# Antxr1 (Anthrax toxin receptor 1), Rattus norvegicus

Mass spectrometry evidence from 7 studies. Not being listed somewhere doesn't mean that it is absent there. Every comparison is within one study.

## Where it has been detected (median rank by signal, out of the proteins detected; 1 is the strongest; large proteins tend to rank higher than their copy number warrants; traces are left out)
- urine — #220 of 1900 (1 study)
- cardiac fibroblasts — #680 of 2800 (1 study)
- bone marrow mesenchymal stromal cells — #2100 of 7300 (1 study)
- cardiomyocytes — #3600 of 5500 (1 study)

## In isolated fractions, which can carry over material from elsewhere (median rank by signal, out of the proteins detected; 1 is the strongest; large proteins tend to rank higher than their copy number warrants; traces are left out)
- L6 myoblasts, membranes — #260 of 6200 (1 study)

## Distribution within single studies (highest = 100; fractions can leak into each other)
- tumor cell spheroids 100, microvascular fragment spheroids 56, angiotumoroids 30

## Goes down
- angiotumoroids of primary rat breast tumor cells co-cultured with adipose-derived microvascular fragments in low-attachment culture vs spheroids of primary rat breast tumor cells grown in low-attachment culture | angiotumoroid (tumor cells plus microvascular fragments) vs tumor cell spheroid | 2.9× (n=4)
- angiotumoroids of primary rat breast tumor cells co-cultured with adipose-derived microvascular fragments in low-attachment culture vs spheroids of rat adipose-derived microvascular fragments grown in low-attachment culture | angiotumoroid (tumor cells plus microvascular fragments) vs microvascular fragment spheroid | 1.8× (n=4)
- membrane-enriched fraction of rat L6 myoblast cell line differentiated into myotubes | 3 days of differentiation vs undifferentiated myoblasts | 1.4× (n=3)
- membrane-enriched fraction of rat L6 myoblast cell line differentiated into myotubes | 7-day myotubes vs undifferentiated myoblasts | 2.2× (n=3)
- lung tissue of rats | 6 h after oleic acid vs before treatment | 1.7× (n=3)

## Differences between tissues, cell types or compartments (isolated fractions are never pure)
- Rattus norvegicus | cardiac fibroblasts vs cardiomyocytes | 7.6× higher (n=3)